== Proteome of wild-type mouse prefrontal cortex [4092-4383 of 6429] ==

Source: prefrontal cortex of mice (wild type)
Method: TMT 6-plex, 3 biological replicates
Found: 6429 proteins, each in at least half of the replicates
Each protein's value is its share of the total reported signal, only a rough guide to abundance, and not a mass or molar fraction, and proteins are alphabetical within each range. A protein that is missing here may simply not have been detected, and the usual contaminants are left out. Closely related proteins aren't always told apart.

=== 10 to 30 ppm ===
2310061I04Rik [B8JJ69]; Aamp [Q3TJ22]; Abca5 [Q8K448]; Abcb10 [Q9JI39]; Abcg2 [Q7TMS5]; Adcy3 [Q8VHH7]; Adgra1 [Q8C4G9]; Adi1 [Q99JT9]; Aftph [Q80WT5]; Agtpbp1 [Q641K1]; Ahctf1 [Q8CJF7]; Ahnak2 [A0A7N9VR94]; Alpl [P09242]; Anapc7 [Q9WVM3]; Anln [Q8K298]; Ano3 [A2AHL1]; Ano8 [Q6PB70]; Ap3b1 [Q9Z1T1].
Arhgef17 [Q80U35]; Arih2 [Q9Z1K6]; Ark2n [Q8BH50]; Arl1 [P61211]; Asphd1 [Q2TA57]; Aup1 [P70295]; Bok [O35425]; Brcc3 [P46737]; Brd4 [Q9ESU6]; C1qa [P98086]; Cabp1 [Q9JLK7]; Cc2d1b [Q8BRN9]; Ccdc90b [Q8C3X2]; Ccs [Q9WU84]; Cdk11b [P24788]; Champ1 [Q8K327]; Chtop [Q9CY57]; Ciao1 [Q99KN2].
Clec2l [P0C7M9]; Cmya5 [Q70KF4]; Cnnm2 [Q3TWN3]; Commd8 [Q9CZG3]; Commd9 [Q8K2Q0]; Coq8a [Q60936]; Crppa [Q5RJG7]; Crtac1 [Q8R555]; Csnk1d [Q9DC28]; Dcaf8 [Q8N7N5]; Dctn5 [Q9QZB9]; Dda1 [Q9D9Z5]; Dennd10 [Q9D8N2]; Dennd4b [Q3U1Y4]; Depdc5 [P61460]; Dhcr7 [O88455]; Dhrs7b [Q99J47]; Dop1b [Q3UHQ6].
Dpy30 [Q99LT0]; Ears2 [Q9CXJ1]; Efnb3 [O35393]; Eif4e2 [Q8BMB3]; Eif6 [O55135]; Emc4 [Q9CZX9]; Enpp2 [Q9R1E6]; Epha7 [Q61772]; Esyt2 [Q3TZZ7]; Exd2 [Q8VEG4]; F13a1 [Q8BH61]; Fbxl20 [Q9CZV8]; Fbxo6 [Q9QZN4]; Fdft1 [P53798]; Fdx2 [Q9CPW2]; Fgd4 [Q91ZT5]; Fgf1 [P61148]; Fgfr3 [Q61851].
Fip1l1 [Q9D824]; Frmd4a [Q8BIE6]; Gadd45gip1 [Q9CR59]; Galk2 [Q68FH4]; Galnt2 [Q6PB93]; Gfod1 [Q3UHD2]; Gigyf1 [Q99MR1]; Golga1 [Q9CW79]; Golm2 [Q6P2L7]; Grip2 [G3XA20]; Grsf1 [Q8C5Q4]; Gspt2 [Q149F3]; Gstm2 [P15626]; Gtf2f2 [Q8R0A0]; Gusb [P12265]; H1f10 [A0A991ENW0]; Hexim1 [Q8R409]; Hmgcs2 [P54869].
Hs1bp3 [Q3TC93]; Htr2a [P35363]; Iah1 [Q9DB29]; Ids [Q08890]; Il1rapl1 [P59823]; Ipo11 [Q8K2V6]; Irs2 [P81122]; Jmy [Q9QXM1]; Jup [Q02257]; Kcna6 [Q61923]; Kcnc2 [Q14B80]; Kctd8 [Q50H33]; Kiaa0319l [Q8K135]; Kyat1 [Q8BTY1]; Lamp5 [Q9D387]; Lias [Q99M04]; Lpin2 [Q99PI5]; Lrfn1 [Q2WF71].
Lrfn4 [Q80XU8]; Lrrc20 [Q8CI70]; Lrrtm2 [Q8BGA3]; Lyn [P25911]; Lyrm7 [Q9DA03]; Lysmd2 [Q9D7V2]; Lyst [P97412]; Maged1 [Q9QYH6]; Magohb/Magoh [Q9CQL1]; Map3k10 [Q66L42]; Mcam [Q8R2Y2]; Mgrn1 [Q9D074]; Mib2 [Q8R516]; Mrpl20 [Q9CQL4]; Mrpl4 [Q9DCU6]; Mrpl45 [Q9D0Q7]; Mrpl46 [Q9EQI8]; Mrpl48 [Q8JZS9].
Mrps17 [Q9CQE3]; Mrps18b [Q99N84]; Mtcl1 [Q3UHU5]; Mtif2 [Q91YJ5]; Mtpap [Q9D0D3]; Mtrex [Q9CZU3]; Mup18/Mup6/Mup17/… [A2BIM8]; Naa20 [P61600]; Naaa [Q9D7V9]; Nbas [E9Q411]; Necap2 [Q9D1J1]; Nelfb [Q8C4Y3]; Nfat5 [Q9WV30]; Nhlrc2 [Q8BZW8]; Nlgn1 [Q99K10]; Nqo1 [Q64669]; Nup62 [Q63850]; Opalin [Q7M750].
Otulin [Q3UCV8]; P2ry12 [Q9CPV9]; Pacs2 [Q3V3Q7]; Pam16 [Q9CQV1]; Paox [Q8C0L6]; Parl [Q5XJY4]; Pcbd2 [Q9CZL5]; Pde8b [E9Q4S1]; Phf21a [Q6ZPK0]; Phf3 [B2RQG2]; Pi4k2a [Q2TBE6]; Pi4kb [Q8BKC8]; Pip4p2 [Q9CZX7]; Pisd [Q8BSF4]; Pja2 [Q80U04]; Pkia [P63248]; Pla2g7 [Q60963]; Plin3 [Q9DBG5].
Plscr3 [Q9JIZ9]; Pnkd [Q69ZP3]; Pnpla6 [Q3TRM4]; Ppcs [Q8VDG5]; Ppig [A2AR02]; Prickle1 [Q3U5C7]; Prkag1 [O54950]; Prkcz [Q02956]; Prpf4 [Q9DAW6]; Prrc2b [Q7TPM1]; Pygl [Q9ET01]; Rab2b [P59279]; Rabepk [Q8VCH5]; Rapgef5 [Q8C0Q9]; Rasa2 [P58069]; Rbm27 [Q5SFM8]; Rdh11 [Q9QYF1]; Rnf25 [Q9QZR0].
Robo1 [O89026]; Rprd1b [Q9CSU0]; Rrp1 [P56183]; Rusf1 [Q91W34]; Samhd1 [Q60710]; Sbno1 [Q689Z5]; Scaf1 [Q5U4C3]; Scn3b [Q8BHK2]; Sco2 [Q8VCL2]; Sec23b [Q9D662]; Sec61b [Q9CQS8]; Secisbp2 [Q3U1C4]; Serinc1 [Q9QZI8]; Sh2d5 [Q8JZW5]; Shd [O88834]; Shoc2 [O88520]; Sipa1l3 [G3X9J0]; Slc25a24 [Q8BMD8].
Slc39a6 [Q8C145]; Slc6a9 [P28571]; Smg5 [Q6ZPY2]; Smim12 [Q78RX3]; Sntb1 [Q99L88]; Snx18 [Q91ZR2]; Spag7 [Q7TNE3]; Spata2 [Q8K004]; Spats2 [Q8K1N4]; Spcs2 [Q9CYN2]; Specc1l [Q2KN98]; Srsf11 [Q3UIX4]; Ssh2 [Q5SW75]; Stard10 [Q9JMD3]; Syvn1 [Q9DBY1]; Tamalin [Q9JJA9]; Tbc1d15 [Q9CXF4]; Tcf25 [Q8R3L2].
Tchh [A0A0B4J1F9]; Tenm2 [Q9WTS5]; Tex264 [E9Q137]; Tfe3 [Q64092]; Thnsl2 [Q80W22]; Tia1 [P52912]; Timm10b [Q9WV96]; Timm17b [Q9Z0V7]; Timmdc1 [Q8BUY5]; Tmcc2 [Q80W04]; Tmeff2 [Q9QYM9]; Tmem178a [Q9CZ16]; Tmem178b [A0A5F8MQ13]; Tmem214 [Q8BM55]; Tmem263 [Q9DAM7]; Tmtc3 [Q8BRH0]; Tnfrsf21 [Q9EPU5]; Tom1l1 [Q923U0].
Tpm2 [P58774]; Tra2a [Q6PFR5]; Trmt10c [Q3UFY8]; Tspyl4 [Q8VD63]; Tusc3 [Q8BTV1]; Tyw5 [A2RSX7]; Ubash3b [Q8BGG7]; Ube2g1 [P62254]; Ube2q1 [Q7TSS2]; Ubl5 [Q9EPV8]; Ubxn7 [Q6P5G6]; Vars2 [Q3U2A8]; Vps26c [O35075]; Vps37c [Q8R105]; Washc1 [Q8VDD8]; Washc3 [Q9CR27]; Wdr12 [Q9JJA4]; Wdr20 [Q3UWE6].
Wdr41 [Q3UDP0]; Wdr45 [Q91VM3]; Wdr91 [Q7TMQ7]; Wwc1 [Q5SXA9]; Wwox [Q91WL8]; Xkr4 [Q5GH67]; Xpnpep3 [B7ZMP1]; Yeats4 [Q9CR11]; Zc3h4 [Q6ZPZ3]; Zfand6 [Q9DCH6].

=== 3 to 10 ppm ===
Ajap1 [A2ALI5]; Arnt2 [Q61324]; Cfap20 [Q8BTU1]; Cldnd1 [Q9CQX5]; Cpne8 [Q9DC53]; Cstf3 [Q99LI7]; Fuom [Q8R2K1]; Gnal [Q8CGK7]; Lsm14a [Q8K2F8]; Mindy1 [Q76LS9]; Mrpl57 [Q9CQF8]; Mturn [Q8CGA4]; Myadm [O35682]; Ncbp1 [Q3UYV9]; Npc1 [O35604]; Nup88 [Q8CEC0]; Os9 [Q8K2C7]; Paip2 [Q9D6V8].
Pcdhga11 [Q91XY8]; Pigk [Q9CXY9]; Poglut1 [Q8BYB9]; Ppih [Q9D868]; Psd2 [Q6P1I6]; Ptk7 [Q8BKG3]; Pum2 [Q80U58]; Rufy1 [Q8BIJ7]; Sema4b [Q62179]; Septin10 [Q8C650]; Ubtd2/Ubtd1 [Q6PGH0]; Zswim8 [Q3UHH1].